== CELE_D1054.10 (DUF1525 domain-containing protein) in Caenorhabditis elegans [Q18943] ==

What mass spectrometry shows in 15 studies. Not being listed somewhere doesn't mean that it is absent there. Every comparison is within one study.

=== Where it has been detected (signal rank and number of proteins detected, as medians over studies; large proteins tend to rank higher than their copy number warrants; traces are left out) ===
  adult worm  no. 340 of 2100 (1 study)
  germline  no. 260 of 720 (1 study)
  whole body  no. 740 of 5100 (3 studies, 320 to 910)
  whole organism  no. 710 of 4100 (4 studies, 42 to 1000)
  whole animal  no. 720 of 4100 (2 studies, 450 to 980)
  young adult  no. 1600 of 5200 (2 studies, 1000 to 2200)
  gonad  no. 1700 of 2500 (1 study)

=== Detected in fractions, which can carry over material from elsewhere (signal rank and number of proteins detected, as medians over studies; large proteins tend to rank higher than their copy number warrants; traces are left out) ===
  whole-animal lysate, soluble fraction  no. 870 of 4000 (1 study)

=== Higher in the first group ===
  single whole adult Caenorhabditis elegans worms; adult day 10 vs adult day 1: 12-fold (n=10)
  single whole adult Caenorhabditis elegans worms; adult day 5 vs adult day 1: 4.8-fold (n=11)
  single whole adult Caenorhabditis elegans worms; adult day 10 vs adult day 5: 2.4-fold (n=10)
  whole Caenorhabditis elegans worms; ufd-3 mutant vs wild type: 1.6-fold (n=3)
  whole adult C. elegans worms; day 15 vs day 1 of adulthood, wild type: 4.8-fold (n=4)
  whole adult Caenorhabditis elegans worms fed E. coli HT115; ncl-1 RNAi vs control RNAi at adult day 12: 1.6-fold (n=5)
  whole adult Caenorhabditis elegans worms fed E. coli HT115; adult day 12 vs adult day 2, both control RNAi: 6.1-fold (n=5)

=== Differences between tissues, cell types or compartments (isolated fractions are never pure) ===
  Caenorhabditis elegans; gonad vs intestine, tissue pooled from five worms: 4.2-fold higher (n=4)